Title: Caenorhabditis elegans cht-3, Chitinase-like protein C25A8.4

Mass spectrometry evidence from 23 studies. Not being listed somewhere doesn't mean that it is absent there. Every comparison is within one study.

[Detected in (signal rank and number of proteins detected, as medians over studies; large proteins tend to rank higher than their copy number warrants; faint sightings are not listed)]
- adult worm — #180 of 1900 (1 study)
- germline — #330 of 720 (1 study)
- young adult — #980 of 5400 (1 study)
- whole animal — #1400 of 4700 (4 studies, 310 to 1700)
- whole worm — #850 of 1400 (1 study)
- whole body — #1700 of 5100 (6 studies, 1000 to 2900)
- whole organism — #1800 of 3800 (7 studies, 360 to 2200)
- gonad — #1500 of 2500 (1 study)

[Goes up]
- single whole adult Caenorhabditis elegans worms; adult day 10 vs adult day 1: 35-fold (n=10)
- single whole adult Caenorhabditis elegans worms; adult day 5 vs adult day 1: 26-fold (n=11)
- insoluble protein aggregates from Caenorhabditis elegans; day 6 vs day 0, wild type: 5.7-fold (n=3)
- insoluble fraction of lysate from non-synchronized hsp-17 deletion Caenorhabditis elegans heated at 37 °C; added Sip1 vs no added chaperone: 5.3-fold (n=4)
- whole adult C. elegans worms; day 5 vs day 1 of adulthood, wild type: 2.3-fold (n=4)
- whole adult C. elegans worms; day 15 vs day 1 of adulthood, wild type: 7.8-fold (n=4)
- whole adult Caenorhabditis elegans worms fed E. coli HT115; adult day 12 vs adult day 2, both control RNAi: 10-fold (n=5)
- 1-day-old adult Caenorhabditis elegans wild-type worms; cisplatin (300 ug/ml, 6 h) vs untreated: 1.4-fold (n=4)

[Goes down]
- single whole aged Caenorhabditis elegans worms; mobility class C vs mobility class A: 3.7-fold (n=10)
- single whole aged Caenorhabditis elegans worms; mobility class C vs mobility class B: 3.5-fold (n=10)
- whole adult C. elegans worms; daf-2(e1370) vs wild type, both at day 15 of adulthood: 2.6-fold (n=4)
- whole adult wild-type Caenorhabditis elegans worms; 15 °C vs 20 °C, both vehicle control (HCl): 2-fold (n=4)
- whole day 5 adult Caenorhabditis elegans worms; rpn-6 RNAi vs empty vector RNAi: quantified only in Vector RNAi (n=3)